# Arhgef11 – Rho guanine nucleotide exchange factor 11 in Rattus norvegicus

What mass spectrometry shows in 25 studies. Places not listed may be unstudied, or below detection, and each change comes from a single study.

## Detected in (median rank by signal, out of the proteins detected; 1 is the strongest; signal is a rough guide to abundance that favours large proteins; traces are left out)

- PC12 cells  no. 420 of 1900 (1 study)
- spinal cord  no. 1800 of 6200 (3 studies, 590 to 2900)
- hippocampus  no. 2400 of 6800 (4 studies, 1700 to 4700)
- frontal cortex  no. 2200 of 5800 (2 studies, 1500 to 3000)
- brain  no. 2000 of 3900 (3 studies, 830 to 2200)
- lateral septum  no. 2100 of 3800 (1 study)
- cerebellar white matter  no. 2500 of 4900 (1 study)
- cerebellum molecular layer  no. 2600 of 5100 (1 study)
- neurointermediate lobe of pituitary  no. 3200 of 7400 (2 studies, 3000 to 3300)
- INS-1E cells  no. 4100 of 10000 (1 study)
- cerebral cortex  no. 2700 of 3900 (1 study)
- cortical neurons  no. 3100 of 4700 (1 study)
- kidney  no. 4200 of 7300 (3 studies, 860 to 5300)
- NR8383 cells  no. 4000 of 6000 (1 study)
- cultured neuronal cells  no. 4400 of 6300 (1 study)
- bone marrow mesenchymal stromal cells  no. 4800 of 7300 (1 study)

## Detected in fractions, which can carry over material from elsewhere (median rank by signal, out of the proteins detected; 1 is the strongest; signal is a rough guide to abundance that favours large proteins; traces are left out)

- INS-1E cells, nucleus  no. 1100 of 9300 (1 study)
- frontal cortex, synaptosomes  no. 1300 of 6700 (1 study)

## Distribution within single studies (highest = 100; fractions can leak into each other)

- fractions of INS-1E cells: nucleus 100, whole 11, cytoplasm 9, membranes 6

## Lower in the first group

- cryoapplication spinal cord injury site vs intact (15 h), in spinal cord of adult Sprague-Dawley rats: 1.6x (n=2)

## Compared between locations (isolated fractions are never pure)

- cytoplasm vs total lysate, in Rattus norvegicus INS-1E cells: 1.5x lower (n=3)
- membrane fraction vs total lysate, in Rattus norvegicus INS-1E cells: 1.9x lower (n=3)
- nucleus vs total lysate, in Rattus norvegicus INS-1E cells: 9x higher (n=3)
- skeletal muscle vs liver, both fresh frozen, in Rattus norvegicus: 2.6x lower (n=4)
- testis vs liver, both fresh frozen, in Rattus norvegicus: 2.1x lower (n=4)

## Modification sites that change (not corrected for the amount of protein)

- S268 and/or S272 phosphorylation (Q9ES67): hyperosmotic stress vs untreated, in differentiated rat L6 myotubes: 1.7x lower (n=3)
- S51 phosphorylation (Q9ES67): DNP vs untreated, in differentiated rat L6 myotubes: 2x higher (n=4)